# Arabidopsis thaliana PSAE1 Photosystem I reaction center subunit IV A, chloroplastic

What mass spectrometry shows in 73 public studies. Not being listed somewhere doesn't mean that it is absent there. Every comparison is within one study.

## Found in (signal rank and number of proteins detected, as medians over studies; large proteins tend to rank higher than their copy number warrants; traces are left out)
leaf | no. 58 of 2300 (16 studies, middle half 22 to 150)
shoot | no. 160 of 4100 (6 studies, 43 to 780)
seedling | no. 160 of 3800 (19 studies, middle half 74 to 1100)
rosette | no. 150 of 3100 (4 studies, 140 to 170)
seedling (Arabidopsis thaliana with Actinacidiphila cocklensis) | no. 150 of 2400 (1 study)
seedling (Arabidopsis thaliana with Actinacidiphila bryophytorum) | no. 170 of 2400 (1 study)
whole plant | no. 270 of 4600 (5 studies, 12 to 2700)
leaf epidermis (Arabidopsis thaliana with Fusarium graminearum) | no. 490 of 3600 (1 study)
leaf epidermis | no. 530 of 3700 (1 study)
dry seed | no. 870 of 2800 (1 study)
embryo | no. 880 of 1900 (1 study)
phyllosphere (Methylobacterium extorquens with Arabidopsis thaliana) | no. 1100 of 2200 (1 study)
mature pollen | no. 1900 of 3700 (1 study)
seed | no. 3300 of 7800 (1 study)

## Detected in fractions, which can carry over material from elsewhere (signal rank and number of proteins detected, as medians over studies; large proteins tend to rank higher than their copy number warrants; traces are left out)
chloroplasts | no. 16 of 2000 (2 studies, 8 to 25)
shoot, thylakoids | no. 24 of 2600 (1 study)
leaf, thylakoid membranes | no. 26 of 1100 (3 studies, 10 to 27)
leaf, soluble fraction | no. 62 of 2000 (2 studies, 21 to 100)
thylakoid, stroma lamellae | no. 28 of 410 (1 study)
leaf, endogenous peptides | no. 22 of 180 (1 study)
leaf, thylakoid BN-PAGE band 3 | no. 56 of 380 (1 study)
thylakoid, grana | no. 44 of 240 (1 study)
leaf, membranes | no. 170 of 2000 (2 studies, 140 to 200)
leaf, chloroplasts | no. 240 of 1400 (1 study)
inflorescence, nuclei-enriched extract | no. 450 of 3200 (1 study)
leaf apoplast, apoplastic fluid (Arabidopsis thaliana with Albugo laibachii) | no. 520 of 2000 (1 study)

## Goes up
dry seeds of Arabidopsis thaliana | YFP-AFP2 overexpression vs dwa1 dwa2 double mutant, both in dwa1 dwa2 background | 5.3× (n=3)
seeds of Arabidopsis thaliana Col-0 | 48 h vs 26 h after imbibition | 2.7× (n=3)
seeds of Arabidopsis thaliana Col-0 | 72 h vs 48 h after imbibition | 12× (n=3)
whole seedlings of Arabidopsis thaliana Col-0 grown 3 days in the dark | 8 h white light vs 0 h (etiolated) | 1.9× (n=3)
whole seedlings of Arabidopsis thaliana Col-0 grown 3 days in the dark | 12 h white light vs 0 h (etiolated) | 2.3× (n=3)
whole seedlings of Arabidopsis thaliana Col-0 grown 3 days in the dark | 24 h white light vs 0 h (etiolated) | 7.7× (n=3)
whole seedlings of Arabidopsis thaliana Col-0 grown 3 days in the dark | 48 h white light vs 0 h (etiolated) | 15× (n=3); this study has 2 more such comparisons
rof1 rof2 double mutant Arabidopsis thaliana seedlings | heat acclimation (37 °C, 4.5 h) vs control 22 °C, rof1 rof2 double mutant | 1.6× (n=3)
Arabidopsis thaliana cell suspension cultures | light-grown vs dark-grown | 8.6× (n=4)

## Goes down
rosette leaves of hydroponically grown Arabidopsis thaliana Col-0 plants | iron deficiency vs control | 3.5× (n=4)
rosette leaves of hydroponically grown Arabidopsis thaliana Col-0 plants | simultaneous copper and iron deficiency vs control | 5.3× (n=4)
leaves of Arabidopsis thaliana | amiNAA10 knockdown vs wild type | 1.6× (n=3)
leaves of 28-day-old Arabidopsis thaliana plants | pNHP1 line vs wild type | 1.5× (n=3)
leaves of 28-day-old Arabidopsis thaliana plants | pNHP2 line vs wild type | 1.5× (n=3)
seeds of Arabidopsis thaliana accession Cvi-0 | imbibed (48 h) vs after-ripened seeds, monosomal fraction | quantified only in Cvi AR mono (n=3)
seedlings of Arabidopsis thaliana Col-0 | gun1-101 clpc1 double mutant (20 days) vs wild type (11 days) | 3.7× (n=3)
3-day-old Arabidopsis thaliana seedlings | bpg2-2 mutant vs wild type | 21× (n=3)
3-day-old Arabidopsis thaliana seedlings | heterozygous uS10c deletion vs wild type | 2.5× (n=3)
3-day-old Arabidopsis thaliana seedlings | bpg2 mutant with heterozygous uS10c deletion vs wild type | 40× (n=3)
seedlings of Arabidopsis thaliana Col-0 | 150 mM NaCl for 2 days vs untreated, in Col-0 | 1.7× (n=3)
6-day-old Arabidopsis thaliana Col-0 seedlings | lincomycin vs untreated, in Col-0 | 520× (n=3)
6-day-old Arabidopsis thaliana gun1-102 mutant seedlings | lincomycin vs untreated, in gun1-102 mutant | 330× (n=3)
whole Arabidopsis thaliana plants | var1-1 mutant vs wild type, under cold stress at 12 °C | 41× (n=3)
shoots of 14-day-old Arabidopsis thaliana seedlings grown on MS Gelzan plates | proUBQ10::sfGFP-MfnG (OMY-producing) vs wild type | 2.6× (n=3)
Arabidopsis thaliana Col-0 plants | carbon starvation vs control with carbon | 4.8× (n=4)
Arabidopsis thaliana plants | carbon starvation vs control with carbon, in atg5 knockout | 1.6× (n=4)
Arabidopsis thaliana plants | nitrogen starvation vs control with nitrogen, in atg5 knockout | 1.6× (n=4)
Arabidopsis thaliana plants | carbon starvation vs control with carbon, in atg8 nine-gene mutant | 1.6× (n=4)